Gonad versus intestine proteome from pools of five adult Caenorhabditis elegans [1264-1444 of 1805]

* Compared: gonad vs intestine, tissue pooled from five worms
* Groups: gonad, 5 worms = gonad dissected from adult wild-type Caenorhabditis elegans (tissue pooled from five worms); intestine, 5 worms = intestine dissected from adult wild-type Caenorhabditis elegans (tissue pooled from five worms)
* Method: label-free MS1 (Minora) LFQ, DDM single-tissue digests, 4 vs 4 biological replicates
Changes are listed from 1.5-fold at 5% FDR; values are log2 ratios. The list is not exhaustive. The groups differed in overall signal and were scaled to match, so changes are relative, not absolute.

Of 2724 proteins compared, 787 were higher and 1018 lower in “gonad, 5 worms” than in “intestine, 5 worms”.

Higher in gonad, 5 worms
Gene	Accession	Description	Log2 fold change	Consistent replicates	q
nucl-1	O45181	Nucleolin homolog 1	+1.7	4/4	6e-05
ncbp-2	Q93594	Nuclear cap-binding protein subunit 2	+1.7	4/4	0.02
CELE_F52C12.6	B5WWL2	non-specific serine/threonine protein kinase	+1.7	4/4	0.01
T24H10.1	P52652	Putative transcription elongation factor S-II	+1.7	4/4	0.0009
chp-1	G5EEI8	Cysteine and histidine-rich domain-containing protein 1	+1.7	4/4	0.03
his-1	P62784	Histone H4	+1.7	4/4	0.005
nst-1	Q21086	Guanine nucleotide-binding protein-like 3 homolog	+1.7	4/4	0.0001
rpb-11	Q9XVH6	Probable DNA-directed RNA polymerase II subunit RPB11	+1.6	4/4	0.04
rsp-8	Q9XTZ2	RRM domain-containing protein	+1.6	4/4	0.0004
exos-7	G5EDS8	RNase_PH domain-containing protein	+1.6	4/4	0.005
psmd-9	Q10920	Probable 26S proteasome non-ATPase regulatory subunit 9	+1.6	4/4	0.02
ddx-15	Q20875	Pre-mRNA-splicing factor ATP-dependent RNA helicase ddx-15	+1.6	4/4	0.003
plp-1	Q94230	Transcriptional activator plp-1	+1.6	4/4	0.0004
eif-2A	Q19052	Eukaryotic translation initiation factor 2A	+1.6	4/4	0.002
rpc-11	Q9N4B7	DNA-directed RNA polymerase subunit	+1.6	4/4	0.03
ahsa-1	Q93168	Aha1_N domain-containing protein	+1.6	4/4	0.001
CELE_F10E7.5	Q19302	Ribosome assembly factor mrt4	+1.6	4/4	0.0002
C24G6.8	O76387	Probable peptidyl-tRNA hydrolase 2	+1.6	4/4	0.03
his-41	Q27484	Probable histone H2B 3	+1.6	4/4	0.0004
CELE_H05C05.1	H2L0A8	RRM domain-containing protein	+1.6	4/4	0.002
cpg-1	Q17802	Chondroitin proteoglycan 1	+1.6	4/4	0.001
map-1	Q965Y1	Methionine aminopeptidase	+1.6	4/4	0.004
emr-1	O01971	Emerin homolog 1	+1.6	4/4	0.001
CELE_M04B2.4	Q21504	DAO domain-containing protein	+1.6	4/4	0.03
fipp-1	A0A164D3G3	Pre-mRNA 3'-end-processing factor FIP1	+1.6	4/4	0.009
mrps-33	Q19685	Mitochondrial Ribosomal Protein, Small	+1.6	4/4	0.009
C35A5.8	Q18476	Exportin-7	+1.6	4/4	0.02
tiar-1	Q95QV8	Cytotoxic granule-associated RNA binding protein tiar-1	+1.6	4/4	0.0002
C34E10.10	Q95QS4	rRNA-processing protein UTP23 homolog	+1.6	4/4	0.003
nsun-1	Q9TYV5	26S rRNA (cytosine-C(5))-methyltransferase nsun-1	+1.6	4/4	0.0002
cct-5	P47209	T-complex protein 1 subunit epsilon	+1.6	4/4	0.0002
nol-58	O45012	Nop domain-containing protein	+1.6	4/4	0.0001
C18A3.3	Q09958	Probable rRNA-processing protein EBP2 homolog	+1.6	4/4	0.0005
ttb-1	O16991	Transcription initiation factor IIB	+1.6	4/4	0.04
ran-3	Q18211	Regulator of chromosome condensation	+1.6	4/4	0.0008
uaf-2	Q9U2U0	U2AF splicing factor	+1.6	4/4	0.001
usp-5	A0A8D9I6U5	Ubiquitin carboxyl-terminal hydrolase	+1.6	4/4	0.02
csn-3	Q9N425	COP9 signalosome complex subunit 3	+1.5	4/4	0.009
C02F5.3	P34280	Uncharacterized GTP-binding protein C02F5.3	+1.5	4/4	0.01
C56A3.5	Q18877	Leucine-rich repeat-containing protein	+1.5	4/4	0.04
pinn-4	Q9NAF9	Peptidyl-prolyl cis-trans isomerase	+1.5	4/4	0.02
CELE_T10B5.3	O76407	Utp12 domain-containing protein	+1.5	4/4	0.0004
his-40	K7ZUH9	Histone H3	+1.5	4/4	0.02
dnj-11	Q94216	DnaJ homolog subfamily C member 2	+1.5	4/4	0.002
rbm-3.2	O45713	RRM domain-containing protein	+1.5	4/4	3e-05
W03F9.1	O16999	Zinc finger protein ZPR1 homolog	+1.5	4/4	0.02
lev-11	Q22866	Tropomyosin isoforms a/b/d/f	+1.5	4/4	0.005
cct-8	Q9N358	T-complex protein 1 subunit theta	+1.5	4/4	0.0002
natb-1	Q965S3	N-acetyltransferase domain-containing protein	+1.5	4/4	0.009
C36A4.4	Q18493	Probable UDP-N-acetylglucosamine pyrophosphorylase	+1.5	4/4	0.002
sup-36	Q94207	SUPpressor	+1.5	4/4	0.01
cct-7	Q9TZS5	T-complex protein 1 subunit eta	+1.5	4/4	0.0002
exos-4.2	Q9N4P9	RNase_PH domain-containing protein	+1.5	4/4	0.01
C38C10.2	Q03567	Uncharacterized transporter slc-17.2	+1.5	4/4	0.002
cct-3	Q9N4J8	T-complex protein 1 subunit gamma	+1.5	4/4	0.0005
C39D10.7	Q18529	Chitin-binding type-2 domain-containing protein	+1.5	4/4	0.005
nath-10	O01757	RNA cytidine acetyltransferase	+1.5	4/4	0.0007
sti-1	O16259	Stress-induced-phosphoprotein 1	+1.5	4/4	0.0002
cct-2	P47207	T-complex protein 1 subunit beta	+1.5	4/4	8e-05
top-1	O17966	DNA topoisomerase 1	+1.5	4/4	0.004
CELE_Y47G6A.21	Q9BL81	DeHydrogenases, Short chain	+1.5	4/4	0.02
puf-12	Q09622	Pumilio domain-containing protein 12	+1.5	4/4	0.0002
nol-56	Q21276	Nucleolar protein 56	+1.5	4/4	0.0001
pqn-27	O02238	Prion-like-(Q/N-rich)-domain-bearing protein	+1.5	4/4	0.02
sur-6	G5EDR3	Serine/threonine-protein phosphatase 2A regulatory subunit sur-6	+1.5	4/4	0.02
CELE_K04C2.2	Q21210	DNA polymerase V	+1.4	4/4	0.0006
fib-1	Q22053	rRNA 2'-O-methyltransferase fibrillarin	+1.4	4/4	0.0002
C43E11.9	P91154	60S ribosome subunit biogenesis protein NIP7 homolog	+1.4	4/4	0.0007
C26F1.3	Q18232	Uncharacterized protein C26F1.3	+1.4	4/4	0.02
rnp-7	Q09584	U1 small nuclear ribonucleoprotein 70 kDa	+1.4	4/4	0.01
cpf-2	O45577	RRM domain-containing protein	+1.4	4/4	0.01
lsm-6	Q95XN6	Sm domain-containing protein	+1.4	4/4	0.001
imph-1	K8FE02	IMP Homolog	+1.4	4/4	0.0005
nifk-1	Q22135	RRM domain-containing protein	+1.4	4/4	0.0007
gars-1	Q10039	Glycine--tRNA ligase	+1.4	4/4	0.003
ife-1	O45551	Eukaryotic translation initiation factor 4E-1	+1.4	4/4	0.0009
fzo-1	Q23424	Transmembrane GTPase fzo-1	+1.4	4/4	0.002
csn-4	Q9N359	COP9 signalosome complex subunit 4	+1.4	4/4	0.01
CELE_F21D5.1	Q19680	Phosphoacetylglucosamine mutase	+1.4	4/4	0.004
CELE_T13C2.6	Q7JP80	EGF-like domain-containing protein	+1.4	4/4	0.004
ymel-1	P54813	ATP-dependent zinc metalloprotease YME1 homolog	+1.4	4/4	0.01
ddx-17	Q9XUW5	RNA helicase	+1.4	4/4	0.0004
pbs-2	O62102	Proteasome subunit beta	+1.4	4/4	0.0002
dnj-13	Q20774	J domain-containing protein	+1.4	4/4	0.0003
rpac-40	Q9UAY9	RPOLD domain-containing protein	+1.4	4/4	0.002
CELE_T10F2.2	Q10050	Mitochondrial ornithine transporter 1	+1.4	4/4	0.008
rnp-3	Q21323	RNP (RRM RNA binding domain) containing	+1.4	4/4	0.0009
dnj-10	Q8TA83	DnaJ homolog dnj-10	+1.4	4/4	0.02
cey-1	O62213	CSD domain-containing protein	+1.4	4/4	0.0005
rnp-2	Q21322	RNP (RRM RNA binding domain) containing	+1.3	4/4	0.008

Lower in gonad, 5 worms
Gene name	Accession	Name	Log2 fold change	Consistent replicates	q
mccc-1	O45430	MethylCrotonoyl-Coenzyme A Carboxylase (Alpha)	-1.7	4/4	7e-05
vha-20	Q9XTY9	Vacuolar H ATPase	-1.7	4/4	0.0006
pdi-3	G5ED07	Protein disulfide-isomerase	-1.7	4/4	8e-06
cox-6b	Q9BL34	Cytochrome OXidase assembly protein	-1.7	4/4	0.0002
rme-1	G5ECC3	Receptor Mediated Endocytosis	-1.7	4/4	1e-05
isp-1	O44512	Cytochrome b-c1 complex subunit Rieske, mitochondrial	-1.7	4/4	2e-05
dbn-1	Q9XUT0	DreBriN 1/DreBriN-like (Where Drebrin is from Developmentally REgulated BRaIN protein) family homolog	-1.7	4/4	0.01
CELE_Y41D4A.4	U4PRX8	Transmembrane 9 superfamily member	-1.7	4/4	0.007
cytb-5.2	O01816	Cytochrome b5 heme-binding domain-containing protein	-1.7	4/4	5e-05
ribo-1	Q9GZH4	Dolichyl-diphosphooligosaccharide--protein glycosyltransferase subunit 1	-1.7	4/4	8e-05
ucr-11	Q8MXI1	Ubiquinol-Cytochrome c oxidoReductase complex	-1.7	4/4	0.006
ucr-1	P98080	Cytochrome b-c1 complex subunit 1, mitochondrial	-1.7	4/4	4e-05
C14B9.10	Q8MNV8	Complex III subunit 9	-1.7	3/3	0.003
marb-1	Q20062	Isochorismatase domain-containing protein	-1.7	4/4	0.0003
lpd-5	Q9N4L8	NADH dehydrogenase [ubiquinone] iron-sulfur protein 4, mitochondrial	-1.7	4/4	0.0001
ril-1	O17694	RNAi-Induced Longevity	-1.7	4/4	0.0005
tsn-1	Q19328	Staphylococcal nuclease domain-containing protein	-1.7	4/4	3e-05
lec-9	G5EC10	Galectin	-1.7	4/4	0.0005
cnep-1	Q20432	CTD nuclear envelope phosphatase 1 homolog	-1.7	2/2	0.03
cox-6A	Q20779	Cytochrome c oxidase subunit 6A, mitochondrial	-1.7	4/4	9e-05
CELE_F45H10.2	O45525	Cytochrome b-c1 complex subunit 8	-1.7	4/4	0.0009
hsp-3	P27420	Heat shock 70 kDa protein C	-1.7	4/4	1e-05
sel-9	O17528	Suppressor/enhancer of lin-12 protein 9	-1.7	4/4	0.0005
ndua-5	Q18359	Probable NADH dehydrogenase [ubiquinone] 1 alpha subcomplex subunit 5	-1.7	4/4	0.0002
hsp-17	Q20660	SHSP domain-containing protein	-1.7	4/4	0.01
kdp-1	Q95PZ1	KASH (Klarsicht/ANC-1/Syne Homology) Domain Protein	-1.7	4/4	0.0001
R53.4	Q22021	Putative ATP synthase subunit f, mitochondrial	-1.6	4/4	6e-05
tag-335	A3QMC8	Mannose-1-phosphate guanylyltransferase catalytic subunit beta	-1.6	4/4	0.04
Y39B6A.34	Q8MYM9	COA8 family protein Y39B6A.34, mitochondrial	-1.6	2/2	0.05
atp-2	P46561	ATP synthase subunit beta, mitochondrial	-1.6	4/4	9e-05
hpo-27	K8ERU3	Maestro heat-like repeat-containing protein family member 1 homolog	-1.6	4/4	0.04
vps-20	Q9BL60	Related to yeast Vacuolar Protein Sorting factor	-1.6	4/4	0.001
lbp-3	Q20222	Fatty acid-binding protein homolog 3	-1.6	4/4	0.0003
arf-6	Q9U2S4	ADP-ribosylation factor 6	-1.6	4/4	0.03
nuo-2	Q86NC2	NADH dehydrogenase [ubiquinone] iron-sulfur protein 3, mitochondrial	-1.6	4/4	0.0004
lin-40	O61907	DIOX_N domain-containing protein	-1.6	3/3	0.05
CELE_F46C5.9	G5EFD7	WD_REPEATS_REGION domain-containing protein	-1.6	4/4	0.006
CELE_Y50D7A.10	Q8IAA5	ADF-H domain-containing protein	-1.6	4/4	0.04
ostb-1	P45971	Dolichyl-diphosphooligosaccharide--protein glycosyltransferase 48 kDa subunit	-1.6	4/4	0.0002
pdhk-2	Q02332	Probable [pyruvate dehydrogenase (acetyl-transferring)] kinase, mitochondrial	-1.6	4/4	0.006
ubc-14	Q9U1Q1	UBC core domain-containing protein	-1.6	2/2	0.04
CELE_F33H2.6	O62216	TPR_REGION domain-containing protein	-1.6	4/4	0.001
cyc-1	Q18853	Cytochrome c domain-containing protein	-1.6	4/4	0.0001
hsp-25	Q17849	SHSP domain-containing protein	-1.6	4/4	0.002
C16A3.5	Q18036	NADH dehydrogenase [ubiquinone] 1 beta subcomplex subunit 9	-1.6	4/4	0.0001
cox-5A	P55954	Cytochrome c oxidase subunit 5A, mitochondrial	-1.6	4/4	0.0006
CELE_K02F3.9	Q21151	DUF148 domain-containing protein	-1.6	4/4	0.004
acs-13	V6CLI5	Long-chain-fatty-acid--CoA ligase	-1.6	4/4	0.0002
CELE_R53.5	Q22020	Peroxiredoxin-like 2 activated in M-CSF stimulated monocytes	-1.6	4/4	0.0006
ubxn-1	Q9TXH9	UBX domain-containing protein 1	-1.6	4/4	0.0003
odr-4	Q8I7F8	Odorant response abnormal protein 4	-1.6	4/4	0.003
cox-5b	P90849	Cytochrome OXidase assembly protein	-1.6	4/4	6e-05
apa-2	Q22601	AP-2 complex subunit alpha	-1.6	4/4	0.02
ZK686.3	P34669	Probable dolichyl-diphosphooligosaccharide--protein glycosyltransferase subunit 3	-1.6	4/4	0.0002
snx-1	Q9GYJ9	PX domain-containing protein	-1.6	4/4	0.03
CELE_F36A2.7	P90860	Cytochrome c oxidase subunit 4	-1.6	4/4	0.0004
atp-5	Q17763	ATP synthase subunit d, mitochondrial	-1.5	4/4	0.0005
CELE_W01A11.1	Q23068	Epoxide hydrolase	-1.5	4/4	0.0006
F01G4.6	P40614	Phosphate carrier protein, mitochondrial	-1.5	4/4	6e-05
C18E9.4	Q18095	NADH dehydrogenase [ubiquinone] 1 beta subcomplex subunit 3	-1.5	4/4	0.0002
arf-1	Q10943	ADP-ribosylation factor 1-like 2	-1.5	4/4	7e-05
moma-1	Q21154	MICOS complex subunit MIC27	-1.5	4/4	0.0005
stt-3	P46975	Dolichyl-diphosphooligosaccharide--protein glycosyltransferase subunit stt-3	-1.5	4/4	0.0002
apb-1	Q9N4F3	AP complex subunit beta	-1.5	4/4	0.0002
CELE_F29B9.11	Q9GYI1	Cytochrome c oxidase polypeptide VIIc	-1.5	4/4	0.001
tmed-4	Q9U1Z4	GOLD domain-containing protein	-1.5	4/4	0.0004
K12H4.5	P34526	Uncharacterized protein K12H4.5	-1.5	4/4	0.0005
ant-1.1	O45865	ADP/ATP translocase	-1.5	4/4	0.0002
CELE_Y71H10B.1	Q95X21	Cytosolic purine 5'-nucleotidase	-1.5	4/4	0.0004
mccc-2	P34385	Probable methylcrotonoyl-CoA carboxylase beta chain, mitochondrial	-1.5	4/4	0.0002
vit-1	P55155	Vitellogenin-1	-1.5	4/4	9e-05
CELE_Y63D3A.7	Q9XWG2	NADH dehydrogenase [ubiquinone] 1 alpha subcomplex subunit 2	-1.5	4/4	0.0002
nduf-11	Q17512	NADH Ubiquinone oxidoreductase Fe-S protein	-1.5	4/4	0.0003
CELE_Y116A8C.30	E8MDW0	NADH dehydrogenase [ubiquinone] 1 alpha subcomplex subunit 12	-1.5	4/4	0.003
alh-3	G5ECV9	10-formyltetrahydrofolate dehydrogenase	-1.5	4/4	0.007
CELE_R04F11.2	Q21732	ATP synthase subunit e, mitochondrial	-1.5	4/4	0.0003
CELE_D2030.2	P90788	ATP-dependent Clp protease ATP-binding subunit clpX-like, mitochondrial	-1.5	4/4	0.009
nduo-1	P24887	NADH-ubiquinone oxidoreductase chain 1	-1.5	4/4	0.005
ndub-7	P90789	NADH dehydrogenase [ubiquinone] 1 beta subcomplex subunit 7	-1.5	4/4	0.001
imp-2	P49049	Intramembrane protease 2	-1.5	4/4	0.0008
nuo-4	Q21233	NADH dehydrogenase [ubiquinone] 1 alpha subcomplex subunit 10, mitochondrial	-1.5	4/4	0.0001
ife-2	Q21693	Eukaryotic translation initiation factor 4E-2	-1.5	4/4	0.001
hipr-1	Q02328	Huntington interacting protein related 1	-1.5	4/4	0.01
atp-1	Q9XXK1	ATP synthase subunit alpha, mitochondrial	-1.5	4/4	0.0002
acs-1	Q9UAV8	Fatty Acid CoA Synthetase family	-1.5	4/4	0.001
uba-5	P91430	Ubiquitin-like modifier-activating enzyme 5	-1.5	4/4	0.0006
F22B5.10	Q19714	Calcium load-activated calcium channel homolog	-1.5	4/4	0.003
nuo-6	Q23098	NADH dehydrogenase [ubiquinone] 1 beta subcomplex subunit 4	-1.5	4/4	0.002
ech-1.2	Q9GYT0	Enoyl-CoA Hydratase	-1.5	4/4	0.0001
kat-1	Q22100	Acetyl-CoA acetyltransferase homolog, mitochondrial	-1.5	4/4	2e-05
vdac-1	Q21752	Probable voltage-dependent anion-selective channel	-1.5	4/4	0.0005